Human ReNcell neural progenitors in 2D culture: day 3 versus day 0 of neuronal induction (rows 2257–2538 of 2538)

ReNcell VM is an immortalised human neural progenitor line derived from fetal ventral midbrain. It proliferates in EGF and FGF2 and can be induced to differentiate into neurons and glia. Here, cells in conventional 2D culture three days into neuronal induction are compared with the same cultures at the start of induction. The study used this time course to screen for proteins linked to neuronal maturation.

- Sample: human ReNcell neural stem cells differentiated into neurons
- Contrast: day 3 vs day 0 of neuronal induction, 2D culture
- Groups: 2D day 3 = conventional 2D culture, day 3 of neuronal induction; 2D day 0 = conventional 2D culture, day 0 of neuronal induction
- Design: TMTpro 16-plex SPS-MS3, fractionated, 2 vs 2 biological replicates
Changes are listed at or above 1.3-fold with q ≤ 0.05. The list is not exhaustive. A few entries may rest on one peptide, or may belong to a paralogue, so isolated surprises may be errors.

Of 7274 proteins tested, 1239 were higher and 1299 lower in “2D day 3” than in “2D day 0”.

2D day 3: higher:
RalA-binding protein 1 (RALBP1): 1.4×, 2/2 agree, q=0.03; RAB7A-interacting MON1-CCZ1 complex subunit 1 (RIMOC1): 1.4×, 2/2 agree, q=0.03; Spastin (SPAST): 1.4×, 2/2 agree, q=0.04; Double-stranded RNA-binding protein Staufen homolog 2 (STAU2): 1.4×, 2/2 agree, q=0.02; Intraflagellar transport protein 20 homolog (IFT20): 1.4×, 2/2 agree, q=0.03; Retinol dehydrogenase 14 (RDH14): 1.4×, 2/2 agree, q=0.05; Perilipin-3 (PLIN3): 1.4×, 2/2 agree, q=0.03; Polycystin-2 (PKD2): 1.4×, 2/2 agree, q=0.05; BRO1 domain-containing protein BROX (BROX): 1.4×, 2/2 agree, q=0.03; Intraflagellar transport protein 122 homolog (IFT122): 1.4×, 2/2 agree, q=0.03; UBX domain-containing protein 4 (UBXN4): 1.4×, 2/2 agree, q=0.03; Pleckstrin homology domain-containing family G member 2 (PLEKHG2): 1.4×, 2/2 agree, q=0.03; Galactose mutarotase (GALM): 1.4×, 2/2 agree, q=0.05; Mitogen-activated protein kinase 1 (MAPK1): 1.4×, 2/2 agree, q=0.05; Arpin (ARPIN): 1.4×, 2/2 agree, q=0.04; Coiled-coil domain-containing protein 92 (CCDC92): 1.4×, 2/2 agree, q=0.04; Core histone macro-H2A.1 (MACROH2A1): 1.4×, 2/2 agree, q=0.03; WD repeat-containing protein 7 (WDR7): 1.4×, 2/2 agree, q=0.04; Alsin (ALS2): 1.4×, 2/2 agree, q=0.05; Probable E3 ubiquitin-protein ligase DTX3 (DTX3): 1.4×, 2/2 agree, q=0.03; Pterin-4-alpha-carbinolamine dehydratase (PCBD1): 1.4×, 2/2 agree, q=0.04; LIM and SH3 domain protein 1 (LASP1): 1.4×, 2/2 agree, q=0.04; SCY1-like protein 2 (SCYL2): 1.4×, 2/2 agree, q=0.03; KICSTOR complex protein SZT2 (SZT2): 1.4×, 2/2 agree, q=0.03; Plexin-D1 (PLXND1): 1.4×, 2/2 agree, q=0.02; F-actin-capping protein subunit beta (CAPZB): 1.4×, 2/2 agree, q=0.04; Biotin--protein ligase (HLCS): 1.4×, 2/2 agree, q=0.02; Rho guanine nucleotide exchange factor 26 (ARHGEF26): 1.4×, 2/2 agree, q=0.04; Fatty acid-binding protein, heart (FABP3): 1.4×, 2/2 agree, q=0.04; TBC1 domain family member 12 (TBC1D12): 1.4×, 2/2 agree, q=0.03.
PHD finger protein 20-like protein 1 (PHF20L1): 1.4×, 2/2 agree, q=0.04; Exocyst complex component 5 (EXOC5): 1.4×, 2/2 agree, q=0.04; Neutral amino acid transporter 9 (SLC38A9): 1.4×, 2/2 agree, q=0.02; Puromycin-sensitive aminopeptidase (NPEPPS): 1.4×, 2/2 agree, q=0.04; Arylsulfatase K (ARSK): 1.4×, 2/2 agree, q=0.04; Fibroblast growth factor receptor 1 (FGFR1): 1.4×, 2/2 agree, q=0.04; Protein 4.1 (EPB41): 1.4×, 2/2 agree, q=0.02; Signal transducing adapter molecule 2 (STAM2): 1.4×, 2/2 agree, q=0.04; BLOC-1-related complex subunit 7 (BORCS7): 1.4×, 2/2 agree, q=0.02; TBC1 domain family member 23 (TBC1D23): 1.4×, 2/2 agree, q=0.05; Transcription factor SOX-21 (SOX21): 1.4×, 2/2 agree, q=0.03; Arf-GAP with SH3 domain, ANK repeat and PH domain-containing protein 1 (ASAP1): 1.4×, 2/2 agree, q=0.04; AP-2 complex subunit alpha-2 (AP2A2): 1.4×, 2/2 agree, q=0.04; Protein disulfide-isomerase A5 (PDIA5): 1.4×, 2/2 agree, q=0.05; BSD domain-containing protein 1 (BSDC1): 1.4×, 2/2 agree, q=0.05; GPI-anchor transamidase component PIGS (PIGS): 1.4×, 2/2 agree, q=0.05; UBX domain-containing protein 2B (UBXN2B): 1.4×, 2/2 agree, q=0.04; Heme-binding protein 2 (HEBP2): 1.4×, 2/2 agree, q=0.04; Myotubularin-related protein 5 (SBF1): 1.4×, 2/2 agree, q=0.04; Phosphorylase b kinase regulatory subunit beta (PHKB): 1.4×, 2/2 agree, q=0.05; Leucine-rich repeat and calponin homology domain-containing protein 4 (LRCH4): 1.4×, 2/2 agree, q=0.04; UBX domain-containing protein 6 (UBXN6): 1.4×, 2/2 agree, q=0.04; Vam6/Vps39-like protein (VPS39): 1.4×, 2/2 agree, q=0.03; Phostensin (PPP1R18): 1.4×, 2/2 agree, q=0.02; Guanine nucleotide exchange factor VAV2 (VAV2): 1.4×, 2/2 agree, q=0.04; Neuron navigator 1 (NAV1): 1.4×, 2/2 agree, q=0.04; Intracellular hyaluronan-binding protein 4 (HABP4): 1.4×, 2/2 agree, q=0.04; Vacuolar protein sorting-associated protein 26C (VPS26C): 1.4×, 2/2 agree, q=0.04; RING finger protein unkempt homolog (UNK): 1.4×, 2/2 agree, q=0.04; Superkiller complex protein 3 (SKIC3): 1.4×, 2/2 agree, q=0.03.
Serine/threonine-protein kinase ULK1 (ULK1): 1.4×, 2/2 agree, q=0.04; TBC1 domain family member 24 (TBC1D24): 1.4×, 2/2 agree, q=0.05; MAP kinase-activated protein kinase 2 (MAPKAPK2): 1.4×, 2/2 agree, q=0.03; DENN domain-containing protein 4C (DENND4C): 1.4×, 2/2 agree, q=0.03; Sorting nexin-30 (SNX30): 1.4×, 2/2 agree, q=0.04; Tectonin beta-propeller repeat-containing protein 2 (TECPR2): 1.4×, 2/2 agree, q=0.04; Disco-interacting protein 2 homolog A (DIP2A): 1.4×, 2/2 agree, q=0.05; Girdin (CCDC88A): 1.4×, 2/2 agree, q=0.02; V-type proton ATPase subunit D (ATP6V1D): 1.4×, 2/2 agree, q=0.03; N(6)-adenosine-methyltransferase non-catalytic subunit METTL14 (METTL14): 1.4×, 2/2 agree, q=0.05; Collagen alpha-1(XIV) chain (COL14A1): 1.4×, 2/2 agree, q=0.04; Glycogen debranching enzyme (AGL): 1.4×, 2/2 agree, q=0.04; Filamin-A (FLNA): 1.4×, 2/2 agree, q=0.03; Transcriptional regulator ATRX (ATRX): 1.4×, 2/2 agree, q=0.03; Programmed cell death protein 4 (PDCD4): 1.4×, 2/2 agree, q=0.04; Endophilin-B2 (SH3GLB2): 1.4×, 2/2 agree, q=0.04; Ferrochelatase, mitochondrial (FECH): 1.4×, 2/2 agree, q=0.03; Actin nucleation-promoting factor WASL (WASL): 1.4×, 2/2 agree, q=0.04; Chromodomain-helicase-DNA-binding protein 7 (CHD7): 1.4×, 2/2 agree, q=0.05; Protein unc-13 homolog B (UNC13B): 1.4×, 2/2 agree, q=0.03; Short/branched chain specific acyl-CoA dehydrogenase, mitochondrial (ACADSB): 1.4×, 2/2 agree, q=0.04; Syntaxin-5 (STX5): 1.4×, 2/2 agree, q=0.04; Serpin B9 (SERPINB9): 1.4×, 2/2 agree, q=0.03; Deoxynucleoside triphosphate triphosphohydrolase SAMHD1 (SAMHD1): 1.4×, 2/2 agree, q=0.03; Presenilin-1 (PSEN1): 1.4×, 2/2 agree, q=0.03; Katanin p60 ATPase-containing subunit A-like 1 (KATNAL1): 1.4×, 2/2 agree, q=0.04; Ceramide transfer protein (CERT1): 1.3×, 2/2 agree, q=0.05; Aconitate hydratase, mitochondrial (ACO2): 1.3×, 2/2 agree, q=0.04; Protein enabled homolog (ENAH): 1.3×, 2/2 agree, q=0.04; ATP-dependent DNA helicase Q5 (RECQL5): 1.3×, 2/2 agree, q=0.05.
Lysosomal protective protein (CTSA): 1.3×, 2/2 agree, q=0.05; Vitamin K-dependent gamma-carboxylase (GGCX): 1.3×, 2/2 agree, q=0.03; Pleckstrin homology domain-containing family M member 2 (PLEKHM2): 1.3×, 2/2 agree, q=0.04; Uncharacterized protein FLJ45252 (Q6ZSR9): 1.3×, 2/2 agree, q=0.03; Uncharacterized protein C1orf50 (C1orf50): 1.3×, 2/2 agree, q=0.04; DNA polymerase iota (POLI): 1.3×, 2/2 agree, q=0.03; Serine/threonine-protein kinase D3 (PRKD3): 1.3×, 2/2 agree, q=0.05; Charged multivesicular body protein 2b (CHMP2B): 1.3×, 2/2 agree, q=0.04; Afadin (AFDN): 1.3×, 2/2 agree, q=0.03; Liprin-alpha-2 (PPFIA2): 1.3×, 2/2 agree, q=0.05; Unconventional myosin-XVIIIa (MYO18A): 1.3×, 2/2 agree, q=0.04; Nucleobindin-2 (NUCB2): 1.3×, 2/2 agree, q=0.03; E3 ubiquitin-protein ligase RNF213 (RNF213): 1.3×, 2/2 agree, q=0.05; Glucose 1,6-bisphosphate synthase (PGM2L1): 1.3×, 2/2 agree, q=0.04; Glucocorticoid receptor (NR3C1): 1.3×, 2/2 agree, q=0.04; Lysine-specific demethylase 3B (KDM3B): 1.3×, 2/2 agree, q=0.03; Protein PALS1 (PALS1): 1.3×, 2/2 agree, q=0.05; Dual specificity tyrosine-phosphorylation-regulated kinase 1A (DYRK1A): 1.3×, 2/2 agree, q=0.04; Bromodomain adjacent to zinc finger domain protein 2B (BAZ2B): 1.3×, 2/2 agree, q=0.03; Lysine-specific demethylase 4B (KDM4B): 1.3×, 2/2 agree, q=0.04; ELKS/Rab6-interacting/CAST family member 1 (ERC1): 1.3×, 2/2 agree, q=0.04.

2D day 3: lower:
Oxygen-dependent coproporphyrinogen-III oxidase, mitochondrial (CPOX): 1.4×, 2/2 agree, q=0.02; UDP-N-acetylglucosamine--peptide N-acetylglucosaminyltransferase 110 kDa subunit (OGT): 1.4×, 2/2 agree, q=0.02; PEST proteolytic signal-containing nuclear protein (PCNP): 1.4×, 2/2 agree, q=0.02; G patch domain-containing protein 11 (GPATCH11): 1.4×, 2/2 agree, q=0.05; ATP-dependent clpX-like chaperone, mitochondrial (CLPX): 1.4×, 2/2 agree, q=0.03; Phosphatidylinositol-3,5-bisphosphate 3-phosphatase MTMR2 (MTMR2): 1.4×, 2/2 agree, q=0.03; tRNA pseudouridine(38/39) synthase (PUS3): 1.4×, 2/2 agree, q=0.02; Eukaryotic translation initiation factor 3 subunit C-like protein (EIF3CL): 1.4×, 2/2 agree, q=0.02; 40S small subunit processome assembly factor 1 (FSAF1): 1.4×, 2/2 agree, q=0.03; Serine/threonine-protein phosphatase 4 regulatory subunit 1 (PPP4R1): 1.4×, 2/2 agree, q=0.03; tRNA-dihydrouridine(47) synthase [NAD(P)(+)]-like (DUS3L): 1.4×, 2/2 agree, q=0.05; Sickle tail protein homolog (KIAA1217): 1.4×, 2/2 agree, q=0.03.
Eukaryotic translation initiation factor 3 subunit L (EIF3L): 1.4×, 2/2 agree, q=0.02; Gamma-tubulin complex component 5 (TUBGCP5): 1.4×, 2/2 agree, q=0.03; WW domain-containing adapter protein with coiled-coil (WAC): 1.4×, 2/2 agree, q=0.03; DNA-directed RNA polymerase II subunit RPB3 (POLR2C): 1.4×, 2/2 agree, q=0.04; Pre-mRNA-splicing factor SPF27 (BCAS2): 1.4×, 2/2 agree, q=0.04; U11/U12 small nuclear ribonucleoprotein 35 kDa protein (SNRNP35): 1.4×, 2/2 agree, q=0.03; Eukaryotic translation initiation factor 2 subunit 3 (EIF2S3): 1.4×, 2/2 agree, q=0.03; Leucine-rich PPR motif-containing protein, mitochondrial (LRPPRC): 1.4×, 2/2 agree, q=0.03; Deoxyribonuclease TATDN1 (TATDN1): 1.4×, 2/2 agree, q=0.02; Ran-binding protein 9 (RANBP9): 1.4×, 2/2 agree, q=0.02; Nucleoporin NUP42 (NUP42): 1.4×, 2/2 agree, q=0.04; Cartilage-associated protein (CRTAP): 1.4×, 2/2 agree, q=0.03.
Cytosolic acyl coenzyme A thioester hydrolase (ACOT7): 1.4×, 2/2 agree, q=0.04; Proteolipid protein 2 (PLP2): 1.4×, 2/2 agree, q=0.04; Homeobox protein SIX5 (SIX5): 1.4×, 2/2 agree, q=0.03; Eukaryotic translation initiation factor 2 subunit 1 (EIF2S1): 1.4×, 2/2 agree, q=0.02; Ubiquitin-like FUBI-ribosomal protein eS30 fusion protein (FAU): 1.4×, 2/2 agree, q=0.02; E3 ubiquitin-protein ligase UHRF2 (UHRF2): 1.4×, 2/2 agree, q=0.04; Putative E3 ubiquitin-protein ligase UBR7 (UBR7): 1.4×, 2/2 agree, q=0.03; Large ribosomal subunit protein bL36m (MRPL36): 1.4×, 2/2 agree, q=0.04; Protein SCO2 homolog, mitochondrial (SCO2): 1.4×, 2/2 agree, q=0.03; Protein TASOR 2 (TASOR2): 1.4×, 2/2 agree, q=0.03; Histone deacetylase 3 (HDAC3): 1.4×, 2/2 agree, q=0.02; Phenylalanine--tRNA ligase alpha subunit (FARSA): 1.4×, 2/2 agree, q=0.05.
Histone lysine demethylase PHF8 (PHF8): 1.4×, 2/2 agree, q=0.02; Rho family-interacting cell polarization regulator 1 (RIPOR1): 1.4×, 2/2 agree, q=0.05; G patch domain-containing protein 1 (GPATCH1): 1.4×, 2/2 agree, q=0.03; Eukaryotic translation initiation factor 3 subunit K (EIF3K): 1.4×, 2/2 agree, q=0.04; Large ribosomal subunit protein uL14 (RPL23): 1.4×, 2/2 agree, q=0.04; Protein bicaudal D homolog 1 (BICD1): 1.4×, 2/2 agree, q=0.04; Eukaryotic translation initiation factor 1A, Y-chromosomal (EIF1AY): 1.4×, 2/2 agree, q=0.02; Eukaryotic translation initiation factor 5B (EIF5B): 1.4×, 2/2 agree, q=0.02; Protein fem-1 homolog B (FEM1B): 1.4×, 2/2 agree, q=0.05; Integrator complex subunit 9 (INTS9): 1.4×, 2/2 agree, q=0.04; Prefoldin subunit 4 (PFDN4): 1.4×, 2/2 agree, q=0.03; RNA ligase 1 (RLIG1): 1.4×, 2/2 agree, q=0.02.
Large ribosomal subunit protein mL41 (MRPL41): 1.4×, 2/2 agree, q=0.04; Mitotic checkpoint protein BUB3 (BUB3): 1.4×, 2/2 agree, q=0.02; Protein DEK (DEK): 1.4×, 2/2 agree, q=0.05; Poly(A) RNA polymerase, mitochondrial (MTPAP): 1.4×, 2/2 agree, q=0.04; Large ribosomal subunit protein uL3 (RPL3): 1.4×, 2/2 agree, q=0.03; Splicing factor ESS-2 homolog (ESS2): 1.4×, 2/2 agree, q=0.03; Small ribosomal subunit protein mS25 (MRPS25): 1.4×, 2/2 agree, q=0.03; Eukaryotic translation initiation factor 2-alpha kinase 1 (EIF2AK1): 1.4×, 2/2 agree, q=0.04; DnaJ homolog subfamily A member 3, mitochondrial (DNAJA3): 1.4×, 2/2 agree, q=0.03; Calcium homeostasis endoplasmic reticulum protein (CHERP): 1.4×, 2/2 agree, q=0.02; SS18-like protein 2 (SS18L2): 1.4×, 2/2 agree, q=0.05; Synapse-associated protein 1 (SYAP1): 1.4×, 2/2 agree, q=0.03.
Small ribosomal subunit protein mS39 (PTCD3): 1.4×, 2/2 agree, q=0.03; Inosine-5'-monophosphate dehydrogenase 2 (IMPDH2): 1.4×, 2/2 agree, q=0.02; Nonsense-mediated mRNA decay factor SMG7 (SMG7): 1.4×, 2/2 agree, q=0.04; Mesoderm induction early response protein 1 (MIER1): 1.4×, 2/2 agree, q=0.03; Zinc finger protein 280C (ZNF280C): 1.4×, 2/2 agree, q=0.03; Prefoldin subunit 3 (VBP1): 1.4×, 2/2 agree, q=0.04; Mitochondrial import receptor subunit TOM34 (TOMM34): 1.4×, 2/2 agree, q=0.03; Ephrin type-B receptor 4 (EPHB4): 1.4×, 2/2 agree, q=0.03; 6-phosphofructo-2-kinase/fructose-2,6-bisphosphatase 4 (PFKFB4): 1.4×, 2/2 agree, q=0.04; 60 kDa heat shock protein, mitochondrial (HSPD1): 1.4×, 2/2 agree, q=0.04; Ribosomal protein S6 kinase alpha-4 (RPS6KA4): 1.4×, 2/2 agree, q=0.03; Tyrosine-protein phosphatase non-receptor type 2 (PTPN2): 1.4×, 2/2 agree, q=0.03.
Polyribonucleotide nucleotidyltransferase 1, mitochondrial (PNPT1): 1.4×, 2/2 agree, q=0.03; Proteasome subunit beta type-6 (PSMB6): 1.4×, 2/2 agree, q=0.03; Cyclin-dependent kinase 12 (CDK12): 1.4×, 2/2 agree, q=0.02; Sialidase-1 (NEU1): 1.4×, 2/2 agree, q=0.05; General transcription factor 3C polypeptide 3 (GTF3C3): 1.4×, 2/2 agree, q=0.03; Coatomer subunit zeta-1 (COPZ1): 1.4×, 2/2 agree, q=0.03; Uridine phosphorylase 1 (UPP1): 1.4×, 2/2 agree, q=0.02; SAGA-associated factor 29 (SGF29): 1.4×, 2/2 agree, q=0.03; Zinc finger protein 738 (ZNF738): 1.4×, 2/2 agree, q=0.03; Glucose-induced degradation protein 8 homolog (GID8): 1.4×, 2/2 agree, q=0.04; Menin (MEN1): 1.4×, 2/2 agree, q=0.04; Prothymosin alpha (PTMA): 1.4×, 2/2 agree, q=0.03.
Eukaryotic translation initiation factor 3 subunit H (EIF3H): 1.4×, 2/2 agree, q=0.03; Eukaryotic translation initiation factor 3 subunit G (EIF3G): 1.4×, 2/2 agree, q=0.03; Single-strand DNA endonuclease ASTE1 (ASTE1): 1.4×, 2/2 agree, q=0.05; Origin recognition complex subunit 4 (ORC4): 1.4×, 2/2 agree, q=0.02; Clathrin interactor 1 (CLINT1): 1.4×, 2/2 agree, q=0.05; LIM domain kinase 1 (LIMK1): 1.4×, 2/2 agree, q=0.05; Elongation factor 1-gamma (EEF1G): 1.4×, 2/2 agree, q=0.03; U2 snRNP-associated SURP motif-containing protein (U2SURP): 1.4×, 2/2 agree, q=0.03; Amidophosphoribosyltransferase (PPAT): 1.4×, 2/2 agree, q=0.03; Large ribosomal subunit protein mL63 (MRPL57): 1.3×, 2/2 agree, q=0.04; Transcription initiation factor TFIID subunit 4 (TAF4): 1.3×, 2/2 agree, q=0.03; B-cell lymphoma/leukemia 10 (BCL10): 1.3×, 2/2 agree, q=0.03.
General transcription factor IIH subunit 2 (GTF2H2): 1.3×, 2/2 agree, q=0.03; eIF5-mimic protein 2 (BZW1): 1.3×, 2/2 agree, q=0.03; Protein MAK16 homolog (MAK16): 1.3×, 2/2 agree, q=0.04; Methionine synthase (MTR): 1.3×, 2/2 agree, q=0.04; Splicing factor 45 (RBM17): 1.3×, 2/2 agree, q=0.04; 6-phosphofructo-2-kinase/fructose-2,6-bisphosphatase 3 (PFKFB3): 1.3×, 2/2 agree, q=0.03; Small ribosomal subunit protein eS27 (RPS27): 1.3×, 2/2 agree, q=0.03; Eukaryotic translation initiation factor 3 subunit D (EIF3D): 1.3×, 2/2 agree, q=0.03; AP-1 complex-associated regulatory protein (AP1AR): 1.3×, 2/2 agree, q=0.04; Dual specificity protein phosphatase 23 (DUSP23): 1.3×, 2/2 agree, q=0.04; [F-actin]-monooxygenase MICAL3 (MICAL3): 1.3×, 2/2 agree, q=0.03; Histone-binding protein RBBP7 (RBBP7): 1.3×, 2/2 agree, q=0.05.
Large ribosomal subunit protein uL24m (MRPL24): 1.3×, 2/2 agree, q=0.05; ATP-dependent 6-phosphofructokinase, platelet type (PFKP): 1.3×, 2/2 agree, q=0.03; Ribonuclease P protein subunit p25-like protein (RPP25L): 1.3×, 2/2 agree, q=0.03; H/ACA ribonucleoprotein complex subunit 2 (NHP2): 1.3×, 2/2 agree, q=0.05; Serine/threonine-protein kinase N2 (PKN2): 1.3×, 2/2 agree, q=0.03; Tumor protein D52 (TPD52): 1.3×, 2/2 agree, q=0.03; Small ribosomal subunit protein eS10 (RPS10): 1.3×, 2/2 agree, q=0.05; ATP-dependent Clp protease proteolytic subunit, mitochondrial (CLPP): 1.3×, 2/2 agree, q=0.05; NADH dehydrogenase [ubiquinone] 1 alpha subcomplex assembly factor 4 (NDUFAF4): 1.3×, 2/2 agree, q=0.04; Splicing factor 3A subunit 3 (SF3A3): 1.3×, 2/2 agree, q=0.03; Activin receptor type-1 (ACVR1): 1.3×, 2/2 agree, q=0.05; pre-rRNA 2'-O-ribose RNA methyltransferase FTSJ3 (FTSJ3): 1.3×, 2/2 agree, q=0.03.
F-box/LRR-repeat protein 19 (FBXL19): 1.3×, 2/2 agree, q=0.05; Eukaryotic translation initiation factor 3 subunit A (EIF3A): 1.3×, 2/2 agree, q=0.03; RNA polymerase-associated protein LEO1 (LEO1): 1.3×, 2/2 agree, q=0.04; NudC domain-containing protein 3 (NUDCD3): 1.3×, 2/2 agree, q=0.04; Low-density lipoprotein receptor-related protein 8 (LRP8): 1.3×, 2/2 agree, q=0.03; Pogo transposable element with KRAB domain (POGK): 1.3×, 2/2 agree, q=0.04; Soluble calcium-activated nucleotidase 1 (CANT1): 1.3×, 2/2 agree, q=0.04; 3'-5' RNA helicase YTHDC2 (YTHDC2): 1.3×, 2/2 agree, q=0.05; Protein arginine methyltransferase NDUFAF7, mitochondrial (NDUFAF7): 1.3×, 2/2 agree, q=0.04; Ankyrin repeat domain-containing protein 17 (ANKRD17): 1.3×, 2/2 agree, q=0.03; SH3 domain-binding protein 4 (SH3BP4): 1.3×, 2/2 agree, q=0.04; Small ribosomal subunit protein mS29 (DAP3): 1.3×, 2/2 agree, q=0.04.
Unconventional myosin-Ib (MYO1B): 1.3×, 2/2 agree, q=0.03; Matrix-remodeling-associated protein 7 (MXRA7): 1.3×, 2/2 agree, q=0.04; Golgi SNAP receptor complex member 1 (GOSR1): 1.3×, 2/2 agree, q=0.03; Hsp90 co-chaperone Cdc37 (CDC37): 1.3×, 2/2 agree, q=0.03; Methionyl-tRNA formyltransferase, mitochondrial (MTFMT): 1.3×, 2/2 agree, q=0.04; Small ribosomal subunit protein RACK1 (RACK1): 1.3×, 2/2 agree, q=0.03; N-alpha-acetyltransferase 15, NatA auxiliary subunit (NAA15): 1.3×, 2/2 agree, q=0.03; Alpha-mannosidase 2 (MAN2A1): 1.3×, 2/2 agree, q=0.04; Centrosomal protein 43 (CEP43): 1.3×, 2/2 agree, q=0.03; Translation initiation factor eIF2B subunit beta (EIF2B2): 1.3×, 2/2 agree, q=0.04; Pre-B-cell leukemia transcription factor 2 (PBX2): 1.3×, 2/2 agree, q=0.04; PDZ and LIM domain protein 7 (PDLIM7): 1.3×, 2/2 agree, q=0.05.
Probable ATP-dependent RNA helicase DDX41 (DDX41): 1.3×, 2/2 agree, q=0.03; THO complex subunit 3 (THOC3): 1.3×, 2/2 agree, q=0.04; Nuclear pore complex protein Nup85 (NUP85): 1.3×, 2/2 agree, q=0.03; Large ribosomal subunit protein bL20m (MRPL20): 1.3×, 2/2 agree, q=0.04; KICSTOR complex protein ITFG2 (ITFG2): 1.3×, 2/2 agree, q=0.05; E3 ubiquitin-protein ligase TRIM22 (TRIM22): 1.3×, 2/2 agree, q=0.04; Protein MIS12 homolog (MIS12): 1.3×, 2/2 agree, q=0.04; Heat shock 70 kDa protein 4L (HSPA4L): 1.3×, 2/2 agree, q=0.04; COMM domain-containing protein 8 (COMMD8): 1.3×, 2/2 agree, q=0.04; RWD domain-containing protein 4 (RWDD4): 1.3×, 2/2 agree, q=0.05; Phosphatidylinositol transfer protein beta isoform (PITPNB): 1.3×, 2/2 agree, q=0.05; Diacylglycerol lipase-beta (DAGLB): 1.3×, 2/2 agree, q=0.04.
RNA cytosine C(5)-methyltransferase NSUN2 (NSUN2): 1.3×, 2/2 agree, q=0.04; Complex III assembly factor LYRM7 (LYRM7): 1.3×, 2/2 agree, q=0.03; Serine/threonine-protein kinase SIK2 (SIK2): 1.3×, 2/2 agree, q=0.04; Myosin-9 (MYH9): 1.3×, 2/2 agree, q=0.03; Tudor domain-containing protein 3 (TDRD3): 1.3×, 2/2 agree, q=0.05; MORC family CW-type zinc finger protein 3 (MORC3): 1.3×, 2/2 agree, q=0.04; Glomulin (GLMN): 1.3×, 2/2 agree, q=0.03; Large ribosomal subunit protein uL15m (MRPL15): 1.3×, 2/2 agree, q=0.05; tRNA (carboxymethyluridine(34)-5-O)-methyltransferase ALKBH8 (ALKBH8): 1.3×, 2/2 agree, q=0.03; Adenylate kinase 9 (AK9): 1.3×, 2/2 agree, q=0.04; Diphthine methyl ester synthase (DPH5): 1.3×, 2/2 agree, q=0.04; Microtubule cross-linking factor 1 (MTCL1): 1.3×, 2/2 agree, q=0.04.
Splicing factor 3B subunit 3 (SF3B3): 1.3×, 2/2 agree, q=0.05; ATP-dependent RNA helicase DHX15 (DHX15): 1.3×, 2/2 agree, q=0.04; Centromere/kinetochore protein zw10 homolog (ZW10): 1.3×, 2/2 agree, q=0.04.